## Dmel\CG3609 (Trans-1,2-dihydrobenzene-1,2-diol dehydrogenase), Drosophila melanogaster

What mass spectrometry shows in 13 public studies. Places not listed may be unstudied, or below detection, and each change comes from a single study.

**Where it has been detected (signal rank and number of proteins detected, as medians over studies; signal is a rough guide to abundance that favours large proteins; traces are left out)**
  midgut  no. 98 of 1900 (2 studies, 70 to 130)
  whole body  no. 190 of 4300 (2 studies, 110 to 280)
  head  no. 380 of 5100 (2 studies, 350 to 420)
  larva  no. 390 of 5100 (2 studies, 260 to 520)
  prepupa  no. 500 of 6900 (1 study)
  testis  no. 500 of 5700 (1 study)
  S2 cells (Drosophila melanogaster with Cricket paralysis virus)  no. 270 of 1400 (1 study)
  S2 cells  no. 300 of 1400 (1 study)
  male accessory gland  no. 500 of 1500 (1 study)
  embryo  no. 630 of 1600 (1 study)
  flight muscle  no. 800 of 2200 (1 study)

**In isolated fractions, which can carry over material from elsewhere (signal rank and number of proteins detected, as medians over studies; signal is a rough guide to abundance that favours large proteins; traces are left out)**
  L2-4 cells, cytoplasm  no. 450 of 3300 (1 study)
  L2-4 cells, soluble nuclear extract  no. 1000 of 3800 (1 study)
  L2-4 cells, chromatin  no. 990 of 3400 (1 study)
  L2-4 cells, membranes  no. 1100 of 3900 (1 study)

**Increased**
  whole Drosophila melanogaster flies; Acetobacter recolonization vs germ-free: 1.5× (n=3)

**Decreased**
  fat body of third instar Drosophila melanogaster larvae; POLγ exonuclease-deficient mtDNA mutator vs tamas wild-type control: 2.5× (n=4)
  whole third instar Drosophila melanogaster larvae; POLγ exonuclease-deficient mtDNA mutator vs tamas wild-type control: 1.9× (n=4)
  whole Drosophila melanogaster flies; germ-free vs conventionally reared: 1.9× (n=3)